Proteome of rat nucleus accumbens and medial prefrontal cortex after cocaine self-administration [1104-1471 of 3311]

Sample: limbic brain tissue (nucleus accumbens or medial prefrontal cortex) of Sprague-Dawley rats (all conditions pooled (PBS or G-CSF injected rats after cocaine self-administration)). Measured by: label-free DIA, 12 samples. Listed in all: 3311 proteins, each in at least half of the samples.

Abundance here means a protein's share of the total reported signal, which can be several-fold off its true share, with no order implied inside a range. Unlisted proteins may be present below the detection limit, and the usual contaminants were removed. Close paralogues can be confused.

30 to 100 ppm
- A1m
- Abhd11
- Abi1
- Abi2
- Ablim2
- Abracl
- Acadl
- Acot2
- Acy1a
- Acyp2
- Adam23
- Add1
- Adgrl1
- Adgrl3
- Adissp
- Adss
- Afg3l2
- Agpat1
- Ahnak
- Aifm1
- Aldh1b1
- Ank1
- Apeh
- App
- Appl1
- Aqp4
- Arfgap1
- Arfgef2
- Arhgef2
- Arhgef7
- Arl6ip5
- Arrb1
- Asap2
- Atad3a
- Atxn10
- Bag6
- Banf1
- C1qbp
- C2cd2l
- Cab39
- Cab39l
- Cacnb4
- Cacybp
- Cadps
- Camk1d
- Camk4
- Camkk2
- Capns1
- Cbs
- Ccar2
- Cck
- Cd59
- Cd9
- Cdc42bpb
- Cdipt
- Cdk5
- Cep170b
- Clip2
- Clu
- Cmas
- Cnksr2
- Cntn2
- Col1a1
- Comt
- Comtd1
- Cops2
- Cops6
- Cox6a1
- Crk
- Crkl
- Csnk2b
- Cspg5
- Ctnna1
- Cttnbp2
- Cyb5r3
- D2hgdh
- Ddx17
- Ddx6
- Dgkb
- Diras1
- Dmtn
- Eea1
- Eftud2
- Ehd1
- Eif2s1
- Eif3f
- Elfn2
- Elob
- Enoph1
- ENSRNOG00000066746
- Ergic1
- Eri3
- Ethe1
- Etl4
- Exog
- Ezr
- F1M9V3 – Uncharacterized protein
- Fah
- Fahd1
- Farp1
- Fbxl16
- Fdxr
- Fga
- Fkbp2
- Fkbp3
- Fkbp4
- Fkbp8
- Frrs1l
- Fubp1
- Fus
- Fxyd6
- G3bp2
- Gabarapl2
- Gabbr2
- Gabra1
- Gabrb1
- Gabrg2
- Gcn1l1
- Ggt7
- Glrx3
- Glrx5
- Gmps
- Gna11
- Gnb4
- Gng10
- Gng12
- Gpr158
- Gpr37l1
- Gps1
- Gpx4
- Gria4
- Gripap1
- Grm2
- Gsk3b
- Gspt1
- Gstk1
- Gstz1
- Gucy1b1
- Guk1
- Hacd3
- Hadh
- Hgs
- Hibch
- Hmgcs1
- Hnrnpab
- Hras
- Hsd17b12
- Hsd17b4
- Hspa12b
- Huwe1
- Iars
- Ilf2
- Isoc2b
- Itih3
- Kars1
- Kbtbd11
- Khdrbs3
- Kyat3
- Lars
- Lgalsl
- Lin7a
- Lin7c
- LOC100360057
- LOC100910506
- LOC100911713
- LOC100912604
- LOC102556337
- LOC681410
- Lrrc57
- Lrrc7
- Lrrc8a
- Lta4h
- Lxn
- Lypla2
- Map1s
- Map2
- Mapk10
- Marcksl1
- Mars
- Mat2a
- Mat2b
- Mccc2
- Mcts1
- Mdp1
- Mink1
- Mob4
- Mobp
- Mpc2
- Mpst
- Mrps36
- Mt-nd1
- Mtor
- Mul1
- Myh11
- Myo1d
- Naca
- Nans
- Naxd
- Ncam1
- Nceh1
- Ndufab1
- Ndufb3
- Nedd4
- Nf1
- Nherf1
- Nit1
- Nit2
- Nono
- Nudc
- Nudt3
- Nutf2
- Ociad2
- Opalin
- Pa2g4
- Pafah1b3
- Paics
- Pdcd6
- Pdk2
- Pdk3
- Pdxk
- Pfdn5
- Pgk2
- Pgp
- Phpt1
- Pip4k2a
- Pip4k2c
- Pkp4
- Plcd1
- Plpbp
- Plpp3
- Pls3
- Plxna1
- Plxna4
- Ppa2
- Ppp1cc
- Ppp2ca
- Ppp2r5c
- Praf2
- Prep
- Prepl
- Prkar1a
- Prkcd
- Prps1
- Psip1
- Psmb2
- Psmb3
- Psmb7
- Psmd12
- Psmd13
- Psmd4
- Psmd6
- Psmd8
- Psmd9
- Pspc1
- Ptk2b
- Rab21
- Rab27b
- Rab3b
- Rab3gap2
- Rab5a
- Rabl6
- Rap1b
- Rap1gap2
- Rap2a
- Rbbp4
- Rcn2
- Reep2
- Rgs6
- Rhot1
- Rims1
- Rpl10
- Rpl10a
- Rpl13a
- Rpl15
- Rpl17
- Rpl18a
- Rpl19
- Rpl23a
- Rpl27a
- Rpl32
- Rpl38
- Rps27
- Rtcb
- Ruvbl1
- S100a16
- Sacm1l
- Sar1a
- Sarm1
- Scamp5
- Scg2
- Sec13
- Sec24c
- Serbp1
- Set
- Sgta
- Sh3bgrl
- Sirt5
- Slc12a2
- Slc25a1
- Slc25a18
- Slc32a1
- Slc44a1
- Slc6a1
- Smap2
- Snrpb
- Snrpd2
- Snx1
- Snx12
- Snx2
- Snx3
- Snx4
- Soga3
- Spr
- Sptbn4
- Srgap2
- Srgap3
- Srr
- Srsf2
- Ssb
- Ssr4
- Stam
- Stoml2
- Strn
- Stub1
- Stx7
- Stxbp6
- Syn3
- Syt2
- Tars
- Tbc1d24
- Tecr
- Them4
- Timm50
- Timm8a
- Timm9
- Tln1
- Tmem11
- Tmem30a
- Tmx1
- Tmx2
- Tomm22
- Tpd52
- Tppp3
- Tra2b
- Trappc3
- Trim28
- Trio
- Tspan7
- Tuba1c
- Tubb2b
- Twf1
- Twf2
- Txnrd1
- Uba5
- Ubqln2
- Ubr4
- Uchl3
- Usp7
- Vamp1
- Vapb
- Vbp1
- Vgf
- Vps45
- Vps52
- Wasf3
- Wdr37
- Wdr48
- Yars1